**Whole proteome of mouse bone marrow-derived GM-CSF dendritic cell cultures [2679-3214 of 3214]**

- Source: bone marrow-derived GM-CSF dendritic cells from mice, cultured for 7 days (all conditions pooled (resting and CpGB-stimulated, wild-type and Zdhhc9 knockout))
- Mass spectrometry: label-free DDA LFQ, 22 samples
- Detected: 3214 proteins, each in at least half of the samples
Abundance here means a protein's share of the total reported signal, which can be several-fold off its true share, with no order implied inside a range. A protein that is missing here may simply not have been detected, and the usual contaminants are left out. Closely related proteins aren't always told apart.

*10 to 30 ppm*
symbol	protein
Aarsd1	Alanyl-tRNA editing protein Aarsd1
Aatf	Protein AATF
Abcf3	ATP-binding cassette sub-family F member 3
Abhd16a	Phosphatidylserine lipase ABHD16A
Abi3	ABI gene family member 3
Acot11	Acyl-coenzyme A thioesterase 11
Acp3	Prostatic acid phosphatase
Acsf3	Malonate--CoA ligase ACSF3, mitochondrial
Ada	Adenosine deaminase
Adam10	Disintegrin and metalloproteinase domain-containing protein 10
Adam8	Disintegrin and metalloproteinase domain-containing protein 8
Adam9	Disintegrin and metalloproteinase domain-containing protein 9
Adar	Double-stranded RNA-specific adenosine deaminase
Adck1	AarF domain-containing protein kinase 1
Adgre1	Adhesion G protein-coupled receptor E1
Adgre5	Adhesion G protein-coupled receptor E5
Adgrg3	Adhesion G protein-coupled receptor G3
Afdn	Afadin
Agfg2	Arf-GAP domain and FG repeat-containing protein 2
Ago2	Protein argonaute-2
Aldh1l1	Cytosolic 10-formyltetrahydrofolate dehydrogenase
Alox15	Polyunsaturated fatty acid lipoxygenase ALOX15
Ampd3	AMP deaminase 3
Ankle2	Ankyrin repeat and LEM domain-containing protein 2
Ano6	Anoctamin-6
Arhgap26	Rho GTPase-activating protein 26
Arhgap31	Rho GTPase-activating protein 31
Arih2	E3 ubiquitin-protein ligase ARIH2
Arl11	ADP-ribosylation factor-like protein 11
Arl3	ADP-ribosylation factor-like protein 3
Arln	Sarcoplasmic/endoplasmic reticulum calcium ATPase regulator ARLN
Armc8	Armadillo repeat-containing protein 8
Arpc5l	Actin-related protein 2/3 complex subunit 5-like protein
Arsb	Arylsulfatase B
Atg4b	Cysteine protease ATG4B
Atg5	Autophagy protein 5
Atp8a1	Phospholipid-transporting ATPase IA
Aurkb	Aurora kinase B
Bag3	BAG family molecular chaperone regulator 3
Bag5	BAG family molecular chaperone regulator 5
Bcl2l1	Bcl-2-like protein 1
Bola1	BolA-like protein 1
Bphl	Serine hydrolase BPHL
Brd2	Bromodomain-containing protein 2
Camkk2	Calcium/calmodulin-dependent protein kinase kinase 2
Ccdc51	Mitochondrial potassium channel
Ccr1	C-C chemokine receptor type 1
Cd2bp2	CD2 antigen cytoplasmic tail-binding protein 2
Cd69	Early activation antigen CD69
Cdc42bpb	Serine/threonine-protein kinase MRCK beta
Cdh1	Cadherin-1
Cdk2	Cyclin-dependent kinase 2
Cdk6	Cyclin-dependent kinase 6
Cdkn1b	Cyclin-dependent kinase inhibitor 1B
Cep170	Centrosomal protein of 170 kDa
Cetn2	Centrin-2
Chi3l1	Chitinase-3-like protein 1
Chp1	Calcineurin B homologous protein 1
Ciao3	Cytosolic iron-sulfur assembly component 3
Clip2	CAP-Gly domain-containing linker protein 2
Clpx	ATP-dependent clpX-like chaperone, mitochondrial
Cmpk2	UMP-CMP kinase 2, mitochondrial
Cnot9	CCR4-NOT transcription complex subunit 9
Coasy	Bifunctional coenzyme A synthase
Cog4	Conserved oligomeric Golgi complex subunit 4
Cog5	Conserved oligomeric Golgi complex subunit 5
Cog8	Conserved oligomeric Golgi complex subunit 8
Commd1	COMM domain-containing protein 1
Commd7	COMM domain-containing protein 7
Commd9	COMM domain-containing protein 9
Cpd	Carboxypeptidase D
Creld1	Protein disulfide isomerase Creld1
Crnkl1	Crooked neck-like protein 1
Crot	Peroxisomal carnitine O-octanoyltransferase
Cryzl1	Quinone oxidoreductase-like protein 1
Cttnbp2nl	CTTNBP2 N-terminal-like protein
Cul4b	Cullin-4B
Cux1	Protein CASP
Cwc27	Spliceosome-associated protein CWC27 homolog
Dck	Deoxycytidine kinase
Ddx18	ATP-dependent RNA helicase DDX18
Ddx41	Probable ATP-dependent RNA helicase DDX41
Ddx47	Probable ATP-dependent RNA helicase DDX47
Ddx54	ATP-dependent RNA helicase DDX54
Dennd4b	DENN domain-containing protein 4B
Dennd4c	DENN domain-containing protein 4C
Dhdh	Trans-1,2-dihydrobenzene-1,2-diol dehydrogenase
Dhrs11	Dehydrogenase/reductase SDR family member 11
Dhrs13	Dehydrogenase/reductase SDR family member 13
Dhrs7b	Dehydrogenase/reductase SDR family member 7B
Dmxl2	DmX-like protein 2
Dnajc1	DnaJ homolog subfamily C member 1
Dnmt3a	DNA (cytosine-5)-methyltransferase 3A
Dock5	Dedicator of cytokinesis protein 5
Dock7	Dedicator of cytokinesis protein 7
Dohh	Deoxyhypusine hydroxylase
Drap1	Dr1-associated corepressor
Edc3	Enhancer of mRNA-decapping protein 3
Eefsec	Selenocysteine-specific elongation factor
Eif2b2	Translation initiation factor eIF2B subunit beta
Eif4g3	Eukaryotic translation initiation factor 4 gamma 3
Elp1	Elongator complex protein 1
Eml3	Echinoderm microtubule-associated protein-like 3
Epb41	Protein 4.1
Erbin	Erbin
Ergic2	Endoplasmic reticulum-Golgi intermediate compartment protein 2
Eri1	3'-5' exoribonuclease 1
Erlec1	Endoplasmic reticulum lectin 1
Ermp1	Endoplasmic reticulum metallopeptidase 1
Etv3	ETS translocation variant 3
Exoc2	Exocyst complex component 2
Exoc4	Exocyst complex component 4
Exoc7	Exocyst complex component 7
Exoc8	Exocyst complex component 8
Exosc3	Exosome complex component RRP40
Exosc4	Exosome complex component RRP41
F10	Coagulation factor X
Fadd	FAS-associated death domain protein
Faf1	FAS-associated factor 1
Fam91a1	Protein FAM91A1
Fas	Tumor necrosis factor receptor superfamily member 6
Fbxl20	F-box/LRR-repeat protein 20
Fbxw11/Btrc	F-box/WD repeat-containing protein 11
Fcgrt	IgG receptor FcRn large subunit p51
Fdx1	Adrenodoxin, mitochondrial
Fgd3	FYVE, RhoGEF and PH domain-containing protein 3
Fhip2a	FHF complex subunit HOOK interacting protein 2A
Fhl3	Four and a half LIM domains protein 3
Filip1l	Filamin A-interacting protein 1-like
Fkbp11	Peptidyl-prolyl cis-trans isomerase FKBP11
Flad1	FAD synthase
Flnb	Filamin-B
Flnc	Filamin-C
Flrt3	Leucine-rich repeat transmembrane protein FLRT3
Fmnl2/Fmnl3	Formin-like protein 2
Fuca2	Plasma alpha-L-fucosidase
Fv4	MLV-related proviral Env polyprotein
Fxr2	RNA-binding protein FXR2
Gaa	Lysosomal alpha-glucosidase
Gale	UDP-glucose 4-epimerase
Galnt1	Polypeptide N-acetylgalactosaminyltransferase 1
Gatad2a	Transcriptional repressor p66 alpha
Gcat	2-amino-3-ketobutyrate coenzyme A ligase, mitochondrial
Gcc1	GRIP and coiled-coil domain-containing protein 1
Gcdh	Glutaryl-CoA dehydrogenase, mitochondrial
Gfer	FAD-linked sulfhydryl oxidase ALR
Gga3	ADP-ribosylation factor-binding protein GGA3
Gid8	Glucose-induced degradation protein 8 homolog
Gipc1	PDZ domain-containing protein GIPC1
Git1	ARF GTPase-activating protein GIT1
Glo1	Lactoylglutathione lyase
Gnl1	Guanine nucleotide-binding protein-like 1
Gnl3	Guanine nucleotide-binding protein-like 3
Golga4	Golgin subfamily A member 4
Golm1	Golgi membrane protein 1
Gramd4	GRAM domain-containing protein 4
Grap2	GRB2-related adaptor protein 2
Grwd1	Glutamate-rich WD repeat-containing protein 1
Gtf2e1	General transcription factor IIE subunit 1
Haao	3-hydroxyanthranilate 3,4-dioxygenase
Hdhd2	Haloacid dehalogenase-like hydrolase domain-containing protein 2
Heatr5b	HEAT repeat-containing protein 5B
Hectd1	E3 ubiquitin-protein ligase HECTD1
Helz2	3'-5' exoribonuclease HELZ2
Herc4	Probable E3 ubiquitin-protein ligase HERC4
Hsbp1	Heat shock factor-binding protein 1
Hsd11b1	11-beta-hydroxysteroid dehydrogenase 1
Hsdl1	Inactive hydroxysteroid dehydrogenase-like protein 1
Hspa1a/Hspa1b	Heat shock 70 kDa protein 1A
Htatip2	Protein HTATIP2
Htatsf1	17S U2 SnRNP complex component HTATSF1
Htt	Huntingtin
Ifit1	Antiviral innate immune response effector IFIT1
Il12b	Interleukin-12 subunit beta
Il1r2	Interleukin-1 receptor type 2
Il36g	Interleukin-36 gamma
Inpp1	Inositol polyphosphate 1-phosphatase
Inpp5b	Type II inositol 1,4,5-trisphosphate 5-phosphatase
Ints1	Integrator complex subunit 1
IntS13	Integrator complex subunit 13
Irak3	Interleukin-1 receptor-associated kinase 3
Isoc2a	Isochorismatase domain-containing protein 2A
Isy1	Pre-mRNA-splicing factor ISY1 homolog
Itga2b	Integrin alpha-IIb
Itgb2l	Integrin beta-2-like protein
Itgb3	Integrin beta-3
Itpr1	Inositol 1,4,5-trisphosphate-gated calcium channel ITPR1
Ivns1abp	Influenza virus NS1A-binding protein homolog
Iws1	Protein IWS1 homolog
Jak1	Tyrosine-protein kinase JAK1
Jak2	Tyrosine-protein kinase JAK2
Jup	Junction plakoglobin
Kdm3b	Lysine-specific demethylase 3B
Kiaa2013	Uncharacterized protein KIAA2013
Kif11	Kinesin-like protein KIF11
Kif15	Kinesin-like protein KIF15
Kif2a	Kinesin-like protein KIF2A
Kif3b/Kif3c	Kinesin-like protein KIF3B
Kifc1	Kinesin-like protein KIFC1
Lactb2	Endoribonuclease LACTB2
Lamtor3	Ragulator complex protein LAMTOR3
Larp4	La-related protein 4
Larp7	La-related protein 7
Ldhb	L-lactate dehydrogenase B chain
Lemd3	Inner nuclear membrane protein Man1
Limd2	LIM domain-containing protein 2
Lonp2	Lon protease homolog 2, peroxisomal
Lpcat4	Lysophospholipid acyltransferase LPCAT4
Lpin1	Phosphatidate phosphatase LPIN1
Lrrc40	Leucine-rich repeat-containing protein 40
Mad1l1	Mitotic spindle assembly checkpoint protein MAD1
Mak16	Protein MAK16 homolog
Man2c1	Alpha-mannosidase 2C1
Mark2	Serine/threonine-protein kinase MARK2
Mccc2	Methylcrotonoyl-CoA carboxylase beta chain, mitochondrial
Mcl1	Induced myeloid leukemia cell differentiation protein Mcl-1 homolog
Mcmbp	Mini-chromosome maintenance complex-binding protein
Mcu	Calcium uniporter protein, mitochondrial
Mdp1	Magnesium-dependent phosphatase 1
Mecp2	Methyl-CpG-binding protein 2
Micu2	Calcium uptake protein 2, mitochondrial
Mmp25	Matrix metalloproteinase-25
Mmp9	Matrix metalloproteinase-9
Mospd2	Motile sperm domain-containing protein 2
Mov10	Putative helicase MOV-10
Mphosph10	U3 small nucleolar ribonucleoprotein protein MPP10
Mreg	Melanoregulin
Mrpl1	Large ribosomal subunit protein uL1m
Mrpl13	Large ribosomal subunit protein uL13m
Mrpl14	Large ribosomal subunit protein uL14m
Mrpl16	Large ribosomal subunit protein uL16m
Mrpl2	Large ribosomal subunit protein uL2m
Mrpl24	Large ribosomal subunit protein uL24m
Mrpl3	Large ribosomal subunit protein uL3m
Mrpl40	Large ribosomal subunit protein mL40
Mrps15	Small ribosomal subunit protein uS15m
Mrps22	Small ribosomal subunit protein mS22
Mrps26	Small ribosomal subunit protein mS26
Mrps28	Small ribosomal subunit protein bS1m
Mrps31	Small ribosomal subunit protein mS31
Mrps34	Small ribosomal subunit protein mS34
Mrps5	Small ribosomal subunit protein uS5m
Mrps7	Small ribosomal subunit protein uS7m
Mtch1	Mitochondrial carrier homolog 1
Mtfr1l	Mitochondrial fission regulator 1-like
Mtm1	Myotubularin
Mtmr14	Phosphatidylinositol-3,5-bisphosphate 3-phosphatase MTMR14
Mtmr9	Myotubularin-related protein 9
Mtor	Serine/threonine-protein kinase mTOR
Mycbp	c-Myc-binding protein
Mycbp2	E3 ubiquitin-protein ligase MYCBP2
Naa40	N-alpha-acetyltransferase 40
Ncaph	Condensin complex subunit 2
Ncaph2	Condensin-2 complex subunit H2
Nckipsd	NCK-interacting protein with SH3 domain
Ndufa4	Cytochrome c oxidase subunit NDUFA4
Nelfb	Negative elongation factor B
Nemf	Ribosome quality control complex subunit NEMF
Nhlrc3	NHL repeat-containing protein 3
Nifk	MKI67 FHA domain-interacting nucleolar phosphoprotein
Nipsnap2	Protein NipSnap homolog 2
Noc2l	Nucleolar complex protein 2 homolog
Nol9	Polynucleotide 5'-hydroxyl-kinase NOL9
Nop14	Nucleolar protein 14
Nop9	Nucleolar protein 9
Nosip	Nitric oxide synthase-interacting protein
Notch2	Neurogenic locus notch homolog protein 2
Nr3c1	Glucocorticoid receptor
Nt5c3b	7-methylguanosine phosphate-specific 5'-nucleotidase
Nt5e	5'-nucleotidase
Ntmt1	N-terminal Xaa-Pro-Lys N-methyltransferase 1
Ntpcr	Cancer-related nucleoside-triphosphatase homolog
Nubp2	Cytosolic Fe-S cluster assembly factor NUBP2
Odr4	Protein odr-4 homolog
Otulin	Ubiquitin thioesterase otulin
Otulinl	Inactive ubiquitin thioesterase OTULINL
Oxr1	Oxidation resistance protein 1
Paf1	RNA polymerase II-associated factor 1 homolog
Paip1	Polyadenylate-binding protein-interacting protein 1
Pak1	Serine/threonine-protein kinase PAK 1
Pak1ip1	p21-activated protein kinase-interacting protein 1
Pals2	Protein PALS2
Papola/Papolb	Poly(A) polymerase alpha
Pbrm1	Protein polybromo-1
Pcyox1l	Prenylcysteine oxidase 1-like
Pde2a	cGMP-dependent 3',5'-cyclic phosphodiesterase
Pdk1	[Pyruvate dehydrogenase (acetyl-transferring)] kinase isozyme 1, mitochondrial
Pdlim1	PDZ and LIM domain protein 1
Pdlim2	PDZ and LIM domain protein 2
Pdp1	[Pyruvate dehydrogenase [acetyl-transferring]]-phosphatase 1, mitochondrial
Pdzd8	PDZ domain-containing protein 8
Pef1	Peflin
Pex11b	Peroxisomal membrane protein 11B
Pex3	Peroxisomal biogenesis factor 3
Pfdn5	Prefoldin subunit 5
Pfkfb4	6-phosphofructo-2-kinase/fructose-2,6-bisphosphatase 4
Pggt1b	Geranylgeranyl transferase type-1 subunit beta
Phpt1	14 kDa phosphohistidine phosphatase
Pi4ka	Phosphatidylinositol 4-kinase alpha
Pik3c3	Phosphatidylinositol 3-kinase catalytic subunit type 3
Pik3r4	Phosphoinositide 3-kinase regulatory subunit 4
Pik3r5	Phosphoinositide 3-kinase regulatory subunit 5
Pik3r6	Phosphoinositide 3-kinase regulatory subunit 6
Plxna1	Plexin-A1
Poglut2	Protein O-glucosyltransferase 2
Pold1	DNA polymerase delta catalytic subunit
Pole3	DNA polymerase epsilon subunit 3
Polr1c	DNA-directed RNA polymerases I and III subunit RPAC1
Polr2c	DNA-directed RNA polymerase II subunit RPB3
Ppfibp1	Liprin-beta-1
Ppil2	RING-type E3 ubiquitin-protein ligase PPIL2
Ppil4	Peptidyl-prolyl cis-trans isomerase-like 4
Ppp1r14b	Protein phosphatase 1 regulatory subunit 14B
Ppp2r1b	Serine/threonine-protein phosphatase 2A 65 kDa regulatory subunit A beta isoform
Procr	Endothelial protein C receptor
Prorsd1	Prolyl-tRNA synthetase associated domain-containing protein 1
Prp4k	Serine/threonine-protein kinase PRP4 homolog
Prpf38b	Pre-mRNA-splicing factor 38B
Prrc2a	Protein PRRC2A
Prtn3	Myeloblastin
Psen1	Presenilin-1
Psen2	Presenilin-2
Psmg3	Proteasome assembly chaperone 3
Ptgs2	Prostaglandin G/H synthase 2
Ptpre	Receptor-type tyrosine-protein phosphatase epsilon
Ptx3	Pentraxin-related protein PTX3
Pum3	Pumilio homolog 3
Pus7	Pseudouridylate synthase 7 homolog
Pwp1	Periodic tryptophan protein 1 homolog
Pwp2	Periodic tryptophan protein 2 homolog
Q91V76	Ester hydrolase C11orf54 homolog
Rab11fip5	Rab11 family-interacting protein 5
Rab22a	Ras-related protein Rab-22A
Rab3gap2	Rab3 GTPase-activating protein non-catalytic subunit
Rabac1	Prenylated Rab acceptor protein 1
Rabgef1	Rab5 GDP/GTP exchange factor
Rabggta	Geranylgeranyl transferase type-2 subunit alpha
Rad50	DNA repair protein RAD50
Rasal3	RAS protein activator like-3
Rbbp6	E3 ubiquitin-protein ligase RBBP6
Rbm12	RNA-binding protein 12
Rbm47	RNA-binding protein 47
Rcor1	REST corepressor 1
Reep4	Receptor expression-enhancing protein 4
Retreg1	Reticulophagy regulator 1
Retreg3	Reticulophagy regulator 3
Rfc2	Replication factor C subunit 2
Rfc3	Replication factor C subunit 3
Rfc4	Replication factor C subunit 4
Rfx1	MHC class II regulatory factor RFX1
Rhbdf2	Inactive rhomboid protein 2
Rhot1	Mitochondrial Rho GTPase 1
Rigi	Antiviral innate immune response receptor RIG-I
Rilpl2	RILP-like protein 2
Riok3	Serine/threonine-protein kinase RIO3
Rnaseh2b	Ribonuclease H2 subunit B
Rnaset2b/Rnaset2a	Ribonuclease T2-B
Rnf2	E3 ubiquitin-protein ligase RING2
Rnf20	E3 ubiquitin-protein ligase BRE1A
Rps6ka4	Ribosomal protein S6 kinase alpha-4
Rrp12	RRP12-like protein
Rrs1	Ribosome biogenesis regulatory protein homolog
Rsad2	S-adenosylmethionine-dependent nucleotide dehydratase RSAD2
Rtf1	RNA polymerase-associated protein RTF1 homolog
S100a1	Protein S100-A1
Saal1	Protein SAAL1
Samd9l	Sterile alpha motif domain-containing protein 9-like
Sbno1	Protein strawberry notch homolog 1
Scyl1	N-terminal kinase-like protein
Sdhaf2	Succinate dehydrogenase assembly factor 2, mitochondrial
Sec16a	Protein transport protein Sec16A
Septin8	Septin-8
Serpinb2	Plasminogen activator inhibitor 2, macrophage
Sin3a	Paired amphipathic helix protein Sin3a
Sipa1	Signal-induced proliferation-associated protein 1
Sipa1l3	Signal-induced proliferation-associated 1-like protein 3
Slc12a4	Solute carrier family 12 member 4
Slc12a9	Solute carrier family 12 member 9
Slc1a5	Neutral amino acid transporter B(0)
Slc29a1	Equilibrative nucleoside transporter 1
Slc33a1	Acetyl-coenzyme A transporter 1
Slc39a11	Zinc transporter ZIP11
Slc4a7	Sodium bicarbonate cotransporter 3
Slfn5	Schlafen family member 5
Sms	Spermine synthase
Snx18	Sorting nexin-18
Snx27	Sorting nexin-27
Snx4	Sorting nexin-4
Sord	Sorbitol dehydrogenase
Sorl1	Sortilin-related receptor
Specc1	Cytospin-B
Spint1	Kunitz-type protease inhibitor 1
Sqle	Squalene monooxygenase
Srp19	Signal recognition particle 19 kDa protein
Srpk1	SRSF protein kinase 1
Srsf4	Serine/arginine-rich splicing factor 4
Stam	Signal transducing adapter molecule 1
Stfa3	Stefin-3
Stim2	Stromal interaction molecule 2
Stk11	Serine/threonine-protein kinase STK11
Stk26/Stk25	Serine/threonine-protein kinase 26
Stk3	Serine/threonine-protein kinase 3
Stn1	CST complex subunit STN1
Strip1	Striatin-interacting protein 1
Stx11	Syntaxin-11
Stx18	Syntaxin-18
Stx3	Syntaxin-3
Sumf1	Formylglycine-generating enzyme
Sun1	SUN domain-containing protein 1
Suox	Sulfite oxidase, mitochondrial
Surf1	Surfeit locus protein 1
Syf2	Pre-mRNA-splicing factor SYF2
Syne3	Nesprin-3
Synpo	Synaptopodin
Tab1	TGF-beta-activated kinase 1 and MAP3K7-binding protein 1
Tacc3	Transforming acidic coiled-coil-containing protein 3
Tax1bp1	Tax1-binding protein 1 homolog
Tbc1d1	TBC1 domain family member 1
Tbc1d2	TBC1 domain family member 2A
Tbc1d2b	TBC1 domain family member 2B
Tbc1d4	TBC1 domain family member 4
Tbc1d9b	TBC1 domain family member 9B
Tbce	Tubulin-specific chaperone E
Tbck	TBC domain-containing protein kinase-like protein
Tbl2	Transducin beta-like protein 2
Tex10	Testis-expressed protein 10
Thoc5	THO complex subunit 5 homolog
Thoc6	THO complex subunit 6 homolog
Tkfc	Triokinase/FMN cyclase
Tm9sf1	Transmembrane 9 superfamily member 1
Tma16	Translation machinery-associated protein 16
Tmcc1	Transmembrane and coiled-coil domains protein 1
Tmem106b	Transmembrane protein 106B
Tmem168	Transmembrane protein 168
Tmx4	Thioredoxin-related transmembrane protein 4
Tnip1	TNFAIP3-interacting protein 1
Tnpo2	Transportin-2
Tnpo3	Transportin-3
Tns3	Tensin-3
Tor4a	Torsin-4A
Tp53rkb	EKC/KEOPS complex subunit Tp53rkb
Tppp3	Tubulin polymerization-promoting protein family member 3
Tprkb	EKC/KEOPS complex subunit Tprkb
Traf6	TNF receptor-associated factor 6
Trappc13	Trafficking protein particle complex subunit 13
Trim21	E3 ubiquitin-protein ligase TRIM21
Trio	Triple functional domain protein
Triobp	TRIO and F-actin-binding protein
Trip10	Cdc42-interacting protein 4
Trip13	Pachytene checkpoint protein 2 homolog
Trmt2a	tRNA (uracil-5-)-methyltransferase homolog A
Tspan14	Tetraspanin-14
Tsr1	Pre-rRNA-processing protein TSR1 homolog
Ttc39b	Tetratricopeptide repeat protein 39B
Ttyh3	Protein tweety homolog 3
Tubgcp3	Gamma-tubulin complex component 3
Txlna	Alpha-taxilin
Tyk2	Non-receptor tyrosine-protein kinase TYK2
Ubap2	Ubiquitin-associated protein 2
Ubash3b	Ubiquitin-associated and SH3 domain-containing protein B
Ube2o	(E3-independent) E2 ubiquitin-conjugating enzyme UBE2O
Ubl4a	Ubiquitin-like protein 4A
Ubr2	E3 ubiquitin-protein ligase UBR2
Ubxn6	UBX domain-containing protein 6
Ufm1	Ubiquitin-fold modifier 1
Ufsp2	Ufm1-specific protease 2
Ugdh	UDP-glucose 6-dehydrogenase
Uhrf1	E3 ubiquitin-protein ligase UHRF1
Unc119	Protein unc-119 homolog A
Unc13d	Protein unc-13 homolog D
Upf2	Regulator of nonsense transcripts 2
Urod	Uroporphyrinogen decarboxylase
Usp19	Ubiquitin carboxyl-terminal hydrolase 19
Usp25	Ubiquitin carboxyl-terminal hydrolase 25
Utp14a	U3 small nucleolar RNA-associated protein 14 homolog A
Utp18	U3 small nucleolar RNA-associated protein 18 homolog
Utp3	Something about silencing protein 10
Vamp7	Vesicle-associated membrane protein 7
Vhl	von Hippel-Lindau disease tumor suppressor
Virma	Protein virilizer homolog
Vps18	Vacuolar protein sorting-associated protein 18 homolog
Vps33a	Vacuolar protein sorting-associated protein 33A
Vps39	Vam6/Vps39-like protein
Vps41	Vacuolar protein sorting-associated protein 41 homolog
Vps51	Vacuolar protein sorting-associated protein 51 homolog
Vti1a	Vesicle transport through interaction with t-SNAREs homolog 1A
Wapl	Wings apart-like protein homolog
Washc3	WASH complex subunit 3
Wbp2	WW domain-binding protein 2
Wdhd1	WD repeat and HMG-box DNA-binding protein 1
Wdr82	WD repeat-containing protein 82
Wtap	Pre-mRNA-splicing regulator WTAP
Xpnpep3	Xaa-Pro aminopeptidase 3
Xpo4	Exportin-4
Xpo6	Exportin-6
Xpot	Exportin-T
Xrn1	5'-3' exoribonuclease 1
Yy1	Transcriptional repressor protein YY1
Zc3h11a	Zinc finger CCCH domain-containing protein 11A
Zc3h14	Zinc finger CCCH domain-containing protein 14
Zfand6	AN1-type zinc finger protein 6
Zmiz1/Zmiz2	Zinc finger MIZ domain-containing protein 1
Znf622	Cytoplasmic 60S subunit biogenesis factor ZNF622
Znf638	Zinc finger protein 638
Znrf2	E3 ubiquitin-protein ligase ZNRF2
Zwint	Outer kinetochore KNL1 complex subunit ZWINT

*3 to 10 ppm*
gene	name
Akap9	A-kinase anchor protein 9
Amfr	E3 ubiquitin-protein ligase AMFR
Ap5b1	AP-5 complex subunit beta-1
Ascc2	Activating signal cointegrator 1 complex subunit 2
Brat1	Integrator complex assembly factor BRAT1
Ddx20	Probable ATP-dependent RNA helicase DDX20
Dennd1b	DENN domain-containing protein 1B
Ezh2/Ezh1	Histone-lysine N-methyltransferase EZH2
Fnbp4	Formin-binding protein 4
Galns	N-acetylgalactosamine-6-sulfatase
Golga7	Golgin subfamily A member 7
Gsdme	Gasdermin-E
Gtf2e2	General transcription factor IIE subunit 2
Heatr3	HEAT repeat-containing protein 3
Kdm2a	Lysine-specific demethylase 2A
Luzp1	Leucine zipper protein 1
Mbd3	Methyl-CpG-binding domain protein 3
Mccc1	Methylcrotonoyl-CoA carboxylase subunit alpha, mitochondrial
Mrpl45	Large ribosomal subunit protein mL45
Mrpl53	Large ribosomal subunit protein mL53
Nvl	Nuclear valosin-containing protein-like
Plcb3	1-phosphatidylinositol 4,5-bisphosphate phosphodiesterase beta-3
Sar1a	Small COPII coat GTPase SAR1A
Saraf	Store-operated calcium entry-associated regulatory factor
Slain2	SLAIN motif-containing protein 2
Slc38a10	Solute carrier family 38 member 10
Slc41a3	Solute carrier family 41 member 3
Stk39	STE20/SPS1-related proline-alanine-rich protein kinase
Zbtb7a	Zinc finger and BTB domain-containing protein 7A

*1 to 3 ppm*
symbol	name
Tbc1d10a	TBC1 domain family member 10A